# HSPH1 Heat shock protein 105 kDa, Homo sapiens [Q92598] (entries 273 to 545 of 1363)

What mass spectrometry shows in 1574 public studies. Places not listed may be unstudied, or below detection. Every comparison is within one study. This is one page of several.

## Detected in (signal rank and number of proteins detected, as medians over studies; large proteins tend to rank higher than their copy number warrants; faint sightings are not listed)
  MDA-MB-231 cells	no. 290 of 4100 (40 studies, middle half 200 to 440)
  dermal microvascular endothelial cells	no. 360 of 6700 (2 studies, 300 to 430)
  MOLT-16 cells	no. 260 of 3400 (1 study)
  CHLA-266 cells	no. 230 of 2700 (1 study)
  Ewing sarcoma cells	no. 380 of 7300 (1 study)
  iPSC-derived retinal pigment epithelium	no. 390 of 7600 (1 study)
  occipital cortex	no. 280 of 3800 (1 study)
  UPMM2 cells	no. 250 of 3000 (1 study)
  pleura	no. 340 of 5500 (1 study)
  mature monocyte-derived dendritic cells (Homo sapiens with human herpesvirus 1)	no. 280 of 3800 (1 study)
  SK-MEL-239 cells	no. 320 of 4700 (1 study)
  143B cells	no. 310 of 4500 (1 study)
  NCI-H838 cells	no. 260 of 3100 (1 study)
  Huh7 cells	no. 380 of 6500 (14 studies, middle half 240 to 640)
  HEK293 Flp-In cells	no. 430 of 8400 (1 study)
  ES-2 cells	no. 320 of 4800 (1 study)
  triple-negative breast cancer cells	no. 220 of 2300 (1 study)
  SiHa cells	no. 180 of 1400 (1 study)
  EGI-1 cells	no. 360 of 5800 (1 study)
  Hs 578T cells	no. 360 of 5600 (2 studies, 220 to 490)
  LX-2 cells	no. 410 of 7300 (2 studies, 340 to 480)
  cerebral organoids	no. 350 of 5400 (9 studies, middle half 270 to 380)
  lung microvascular endothelial cells	no. 320 of 4600 (1 study)
  monocyte-derived dendritic cells	no. 220 of 2100 (1 study)
  embryonic stem cells	no. 410 of 7100 (6 studies, 160 to 950)
  colorectal cancer organoids	no. 330 of 4600 (4 studies, 170 to 710)
  neuroblastoma cells	no. 250 of 2700 (2 studies, 210 to 300)
  ACHN cells	no. 290 of 3400 (1 study)
  T-REx-293 cells	no. 420 of 7100 (2 studies, 280 to 550)
  PeTa cells	no. 300 of 3700 (1 study)
  HCA2 fibroblasts	no. 220 of 2000 (1 study)
  HaCaT cells	no. 250 of 2500 (9 studies, middle half 130 to 290)
  DAOY cells	no. 380 of 5900 (2 studies, 310 to 460)
  hematopoietic stem cells	no. 290 of 3500 (1 study)
  tumor pericytes	no. 370 of 5600 (1 study)
  HT-1080 cells	no. 350 of 5000 (5 studies, 210 to 650)
  Flp-In T-REx 293 cells	no. 460 of 8300 (1 study)
  brainstem organoids	no. 280 of 3000 (1 study)
  Jurkat cells	no. 380 of 5600 (19 studies, middle half 250 to 560)
  iPSC-derived cortical neurons	no. 380 of 5500 (2 studies, 120 to 630)
  SK-N-SH cells (Homo sapiens with Japanese encephalitis virus)	no. 290 of 3200 (1 study)
  PANC-1 and stellate cell co-culture	no. 240 of 2200 (1 study)
  SK-N-SH cells	no. 300 of 3300 (1 study)
  pluripotent stem cell-derived neurons	no. 330 of 4100 (1 study)
  MV4-11 cells	no. 420 of 6300 (6 studies, 120 to 1300)
  D283 Med cells	no. 520 of 9600 (1 study)
  SK-OV-3 cells	no. 350 of 4400 (4 studies, 250 to 570)
  EA.hy926 cells	no. 470 of 7900 (2 studies, 410 to 530)
  HPAF-II cells	no. 280 of 2700 (3 studies, 200 to 410)
  Huh1 cells	no. 400 of 5900 (2 studies, 170 to 640)
  LN-229 cells	no. 240 of 2000 (2 studies, 150 to 320)
  UMRC-2 cells	no. 260 of 2400 (1 study)
  JSQ-3 cells	no. 310 of 3300 (1 study)
  liver sinusoidal endothelial cells	no. 450 of 6800 (1 study)
  metastatic pancreatic ductal adenocarcinoma tumor	no. 450 of 7000 (1 study)
  HFF-1 cells (Homo sapiens with Human betaherpesvirus 5)	no. 390 of 5100 (1 study)
  VL-17A cells	no. 430 of 6100 (1 study)
  choroid plexus organoids	no. 440 of 6300 (1 study)
  pancreatic cancer cell lines	no. 330 of 3500 (1 study)
  Caki-2 cells	no. 250 of 2100 (2 studies, 210 to 300)
  bronchial epithelial cells (Homo sapiens with Severe acute respiratory syndrome coronavirus 2)	no. 410 of 5400 (1 study)
  CHME3 cells	no. 340 of 3800 (1 study)
  trophectoderm stem cells	no. 300 of 3000 (1 study)
  HSB-2 cells	no. 320 of 3300 (1 study)
  intrahepatic cholangiocarcinoma cell lines	no. 290 of 2700 (1 study)
  Calu-3 cells	no. 480 of 7400 (2 studies, 340 to 630)
  bronchial epithelial cells	no. 340 of 3700 (3 studies, 300 to 400)
  midbrain organoids	no. 370 of 4400 (2 studies, 200 to 540)
  ME-1 cells	no. 430 of 5800 (1 study)
  pluripotent stem cells	no. 420 of 5600 (1 study)
  ECRF24 cells	no. 330 of 3300 (1 study)
  AMO-1 cells	no. 360 of 3900 (2 studies, 66 to 650)
  acute myeloid leukemia cells	no. 370 of 4300 (1 study)
  BLM cells	no. 500 of 7700 (1 study)
  iPSC-derived neurons	no. 470 of 6800 (6 studies, 270 to 620)
  mature monocyte-derived dendritic cells	no. 360 of 3800 (1 study)
  bronchial epithelial cells (Homo sapiens with Severe acute respiratory syndrome-related coronavirus)	no. 430 of 5400 (1 study)
  MM.1S cells	no. 430 of 5600 (8 studies, middle half 280 to 540)
  OE19 cells	no. 330 of 3200 (1 study)
  neural stem cells	no. 540 of 8400 (2 studies, 520 to 550)
  PEER cells	no. 340 of 3400 (1 study)
  mature monocyte-derived dendritic cells (Homo sapiens with human herpesvirus 2)	no. 360 of 3800 (1 study)
  cerebral cortex	no. 430 of 5500 (5 studies, 170 to 680)
  BJ fibroblasts	no. 290 of 2500 (1 study)
  LPS141 cells	no. 480 of 6600 (1 study)
  placenta barrier model	no. 490 of 7000 (1 study)
  BT-474 cells	no. 450 of 5800 (4 studies, 200 to 550)
  bone marrow stromal stem cells	no. 360 of 3700 (1 study)
  umbilical vein endothelial cells	no. 380 of 4100 (6 studies, 110 to 690)
  Tig120 fibroblasts	no. 350 of 3500 (1 study)
  Huh-7 Lunet cells	no. 310 of 2700 (1 study)
  OCI-AML3 cells	no. 390 of 4300 (3 studies, 230 to 1200)
  AC16 cells	no. 480 of 6500 (2 studies, 460 to 510)
  glioma stem cells	no. 500 of 7000 (3 studies, 400 to 640)
  HEK293 cells	no. 440 of 5400 (53 studies, middle half 280 to 690)
  MDA-MB-436 cells	no. 240 of 1600 (1 study)
  A549-ACE2 cells (Homo sapiens with Severe acute respiratory syndrome-related coronavirus)	no. 450 of 5700 (1 study)
  tumor-associated macrophages	no. 410 of 4700 (2 studies, 120 to 700)
  induced neurons	no. 460 of 5900 (5 studies, 250 to 790)
  K562 cells	no. 460 of 5900 (24 studies, middle half 260 to 530)
  RMG-1 cells	no. 300 of 2500 (1 study)
  SUP-T1 cells	no. 310 of 2700 (2 studies, 280 to 350)
  HepAD38 cells	no. 400 of 4400 (1 study)
  HFFF2 cells	no. 500 of 6700 (1 study)
  NUGC cells	no. 290 of 2200 (1 study)
  substantia nigra	no. 350 of 3200 (4 studies, 340 to 600)
  LNCaP-abl cells	no. 270 of 1900 (1 study)
  HepG2 cells	no. 470 of 5800 (21 studies, middle half 300 to 760)
  cortical neurons	no. 290 of 2200 (1 study)
  iPSC-derived midbrain progenitor cells	no. 510 of 6700 (1 study)
  PNT1A cells	no. 450 of 5300 (1 study)
  Caki-1 cells	no. 290 of 2200 (3 studies, 130 to 300)
  dental pulp stem cells	no. 410 of 4400 (1 study)
  CD4+ T cells	no. 450 of 5200 (4 studies, 280 to 960)
  SW1710 cells	no. 320 of 2500 (1 study)
  differentiated neurons	no. 360 of 3200 (1 study)
  RD cells (Homo sapiens with Enterovirus A71)	no. 320 of 2600 (1 study)
  meibomian gland carcinoma cells	no. 390 of 3800 (1 study)
  small airway	no. 330 of 2600 (1 study)
  BPH1 cells	no. 250 of 1600 (1 study)
  induced regulatory T cells	no. 380 of 3500 (1 study)
  honeycomb cyst airway	no. 380 of 3500 (1 study)
  pancreatic cancer cells	no. 500 of 6300 (3 studies, 130 to 1400)
  THP-1 macrophages	no. 360 of 3200 (11 studies, middle half 200 to 400)
  MFM223 and MDA-MB-231 cells	no. 530 of 6900 (1 study)
  H226 cells	no. 360 of 3100 (1 study)
  T cells	no. 390 of 3700 (7 studies, 84 to 1300)
  monocyte-derived mature dendritic cells (Homo sapiens with Human alphaherpesvirus 1)	no. 400 of 3900 (1 study)
  OKF6/TERT1 cells	no. 420 of 4100 (1 study)
  HCC827 cells	no. 440 of 4500 (2 studies, 390 to 480)
  THP-1 cells (Homo sapiens with Mycobacterium marinum)	no. 360 of 3100 (1 study)
  enteroids	no. 520 of 6300 (1 study)
  HPAC cells	no. 320 of 2400 (3 studies, 180 to 400)
  hESC-derived organoids	no. 550 of 7200 (1 study)
  organotypic epidermis	no. 540 of 6700 (1 study)
  NCI-H1975 cells	no. 480 of 5500 (2 studies, 320 to 650)
  ChiPS4 cells	no. 410 of 3900 (1 study)
  IMR-32 cells	no. 370 of 3200 (1 study)
  NCI-H23 cells	no. 480 of 5400 (2 studies, 320 to 650)
  internal thoracic artery endothelial cells	no. 360 of 3000 (1 study)
  NCI-H660 cells	no. 640 of 9500 (1 study)
  hTERT-BJ-5ta fibroblasts	no. 320 of 2300 (1 study)
  temporal cortex	no. 460 of 4800 (2 studies, 450 to 480)
  Huh7 cells (Homo sapiens with Zika virus)	no. 280 of 1800 (1 study)
  white matter	no. 340 of 2600 (5 studies, 160 to 770)
  NT2 cells	no. 520 of 6100 (2 studies)
  SK-MEL-2 cells	no. 540 of 6600 (1 study)
  SNU-387 cells	no. 530 of 6300 (2 studies, 140 to 930)
  prostate cancer cells	no. 560 of 7100 (3 studies, 270 to 1200)
  brain	no. 440 of 4300 (6 studies, 180 to 1100)
  451Lu cells	no. 420 of 4000 (1 study)
  pancreatic stellate cells	no. 360 of 2800 (2 studies, 100 to 610)
  iPSC-derived cardiac cells	no. 560 of 6800 (1 study)
  BeWo b30 cells	no. 430 of 4000 (1 study)
  SK-BR-3 cells	no. 510 of 5600 (3 studies, 260 to 740)
  MEG-01 cells	no. 590 of 7300 (2 studies, 500 to 670)
  prefrontal cortex	no. 280 of 1600 (3 studies, 160 to 330)
  HUVEC	no. 540 of 6000 (7 studies, 170 to 1400)
  dentate gyrus	no. 480 of 4900 (1 study)
  lentoid bodies	no. 650 of 8700 (1 study)
  H4 cells	no. 500 of 5100 (1 study)
  RD cells	no. 610 of 7700 (2 studies, 480 to 740)
  CD8+ CAR-T cells	no. 560 of 6400 (1 study)
  iPSC-derived cardiomyocyte differentiation culture	no. 460 of 4400 (1 study)
  CHP-212 cells	no. 310 of 1900 (1 study)
  monocyte-derived mature dendritic cells (Homo sapiens with Human alphaherpesvirus 2)	no. 440 of 3900 (1 study)
  H292 cells	no. 290 of 1700 (1 study)
  HCT-15 cells	no. 540 of 5900 (2 studies, 250 to 830)
  medulla oblongata	no. 380 of 2900 (1 study)
  Huh7 cells (Homo sapiens with Poliovirus)	no. 300 of 1800 (1 study)
  PL45 cells	no. 350 of 2500 (1 study)
  T-ALL cells	no. 490 of 4800 (2 studies, 220 to 760)
  iPSC-derived endothelial cells	no. 590 of 6700 (1 study)
  WI-38 cells	no. 360 of 2500 (1 study)
  upper respiratory tract swabs (Homo sapiens with Severe acute respiratory syndrome coronavirus 2)	no. 250 of 1200 (1 study)
  metastatic tumor	no. 330 of 2100 (1 study)
  MKL-1 cells (Homo sapiens with Merkel cell polyomavirus)	no. 450 of 3900 (1 study)
  neural stem cell spheroids	no. 380 of 2600 (1 study)
  fibroblasts	no. 560 of 5700 (6 studies, 170 to 980)
  pancreatic islets	no. 510 of 4700 (3 studies, 100 to 2000)
  patient-derived tumoroids	no. 610 of 6600 (1 study)
  motor cortex	no. 420 of 3000 (1 study)
  BE(2)-C cells	no. 560 of 5400 (2 studies, 520 to 600)
  LNCaP cells	no. 540 of 5000 (8 studies, middle half 390 to 720)
  QBI-293 cells	no. 640 of 7000 (1 study)
  astrocytes	no. 490 of 4000 (3 studies, 290 to 1400)
  SK-N-BE(2) cells	no. 630 of 6600 (2 studies, 350 to 900)
  CD34+ hematopoietic stem/progenitor cells	no. 650 of 7000 (1 study)
  MUTZ-3 cells	no. 500 of 4200 (1 study)
  RKO cells	no. 600 of 5900 (7 studies, 440 to 2300)
  monocyte-derived mature dendritic cells	no. 490 of 3900 (1 study)
  OVCAR-3 cells	no. 670 of 7300 (3 studies, 500 to 1100)
  microglia	no. 670 of 7200 (1 study)
  KGN cells	no. 500 of 4100 (3 studies, 420 to 720)
  cancer-associated fibroblasts	no. 650 of 6700 (2 studies, 320 to 970)
  SK-N-BE(2)-C cells	no. 540 of 4700 (1 study)
  head and neck squamous cell carcinoma tumor	no. 760 of 9200 (1 study)
  BT40 cells	no. 550 of 4600 (1 study)
  H460 cells	no. 550 of 4800 (2 studies, 520 to 590)
  B-ALL cells	no. 340 of 1800 (1 study)
  LP-1 cells	no. 730 of 8100 (1 study)
  breast cell lines	no. 390 of 2300 (1 study)
  HMEC-1 cells	no. 470 of 3300 (1 study)
  EBC-1 cells	no. 570 of 5000 (2 studies, 530 to 610)
  tumor	no. 640 of 6200 (1 study)
  telencephalic organoids	no. 630 of 5900 (1 study)
  keratinocytes	no. 520 of 4100 (6 studies, 190 to 730)
  Hs68 cells	no. 280 of 1200 (1 study)
  HGEK-16 gingival keratinocytes (Homo sapiens with Aggregatibacter actinomycetemcomitans)	no. 470 of 3300 (1 study)
  pancreatic duct-like organoids	no. 590 of 5200 (2 studies, 360 to 820)
  CaOV3 cells	no. 590 of 5000 (1 study)
  HGEK-16 gingival keratinocytes (Homo sapiens with Aggregatibacter aphrophilus with Aggregatibacter actinomycetemcomitans)	no. 480 of 3300 (1 study)
  HSC-6 cells	no. 470 of 3200 (1 study)
  2102Ep cells	no. 470 of 3200 (1 study)
  liver metastasis	no. 700 of 7000 (1 study)
  ACH-3P cells	no. 420 of 2600 (1 study)
  HGEK-16 gingival keratinocytes	no. 460 of 3100 (1 study)
  foreskin fibroblasts	no. 460 of 3000 (3 studies, 340 to 610)
  HFF-1 cells	no. 570 of 4700 (4 studies, 470 to 790)
  podocytes	no. 430 of 2700 (2 studies, 420 to 440)
  HGEK-16 gingival keratinocytes (Homo sapiens with Aggregatibacter aphrophilus)	no. 480 of 3300 (1 study)
  sensorimotor cortex	no. 480 of 3200 (1 study)
  OCI-AML2 cells	no. 610 of 5200 (2 studies, 160 to 1100)
  endothelial cells	no. 440 of 2700 (2 studies, 200 to 670)
  oocytes	no. 370 of 1900 (1 study)
  MCF10A cells	no. 500 of 3400 (11 studies, middle half 230 to 610)
  KURAMOCHI cells	no. 600 of 5100 (1 study)
  melanoma	no. 730 of 7300 (3 studies, 320 to 1600)
  pancreatic ductal adenocarcinoma cells	no. 320 of 1400 (1 study)
  NIH:OVCAR-3 cells	no. 600 of 4900 (1 study)
  amygdala	no. 360 of 1700 (1 study)
  tumor interstitial fluid	no. 410 of 2200 (1 study)
  JHOC-5 cells	no. 720 of 6900 (2 studies, 500 to 950)
  HPDE cells	no. 440 of 2500 (1 study)
  intestinal epithelial cell monolayers	no. 650 of 5500 (1 study)
  middle temporal gyrus	no. 500 of 3200 (1 study)
  IMR-90 cells	no. 760 of 7500 (1 study)
  CD4+ CAR-T cells	no. 630 of 5100 (1 study)
  ABC-1 cells	no. 510 of 3300 (1 study)
  H1792 cells	no. 480 of 2900 (1 study)
  valve interstitial cells	no. 780 of 7600 (1 study)
  aortic endothelial cells	no. 700 of 6100 (2 studies, 350 to 1000)
  RT-112 cells	no. 450 of 2600 (2 studies, 130 to 780)
  mesangial cells	no. 740 of 6800 (1 study)
  3D bone model	no. 520 of 3300 (1 study)
  skin-derived mast cells	no. 580 of 4100 (1 study)
  2-cell embryo	no. 710 of 6100 (1 study)
  ARPE-19 cells	no. 740 of 6600 (2 studies, 340 to 1100)
  Expi293F cells	no. 530 of 3400 (1 study)
  peripheral blood leukocytes	no. 580 of 4100 (1 study)
  germinal vesicle oocytes	no. 710 of 6000 (1 study)
  hepatic stellate cells	no. 730 of 6400 (1 study)
  colorectal tumor	no. 580 of 4000 (5 studies, 320 to 1000)
  meninges	no. 450 of 2400 (1 study)
  pancreatic neuroendocrine neoplasm	no. 770 of 7000 (1 study)
  iPSC-derived podocytes	no. 540 of 3400 (1 study)
  TIG-3 cells	no. 750 of 6700 (1 study)
  iPSC-derived cardiomyocytes	no. 630 of 4600 (8 studies, middle half 580 to 710)
  ovarian tumor	no. 800 of 7300 (3 studies, 570 to 1600)
  olfactory neuroepithelial cells	no. 500 of 2900 (1 study)
  OSU-CLL cells	no. 270 of 840 (1 study)
  HEL cells	no. 700 of 5500 (1 study)
  naive T cells	no. 690 of 5400 (1 study)
  BT12 cells	no. 460 of 2400 (1 study)
  Merkel cell carcinoma xenograft tumor (Homo sapiens with Mus musculus)	no. 980 of 11000 (1 study)
  granulosa cells	no. 600 of 4000 (4 studies, 350 to 840)
  thymus	no. 520 of 3100 (1 study)
  iPSC-derived astrocytes	no. 790 of 6800 (4 studies, 740 to 3700)
  T47D cells	no. 630 of 4300 (8 studies, middle half 520 to 730)
  gingival crevicular fluid (Homo sapiens with microbial community)	no. 480 of 2500 (1 study)
  blastocyst	no. 740 of 5800 (1 study)
  SW48 cells	no. 570 of 3400 (1 study)
  pericytes (Homo sapiens with Human immunodeficiency virus 1 with Severe acute respiratory syndrome coronavirus 2)	no. 790 of 6500 (1 study)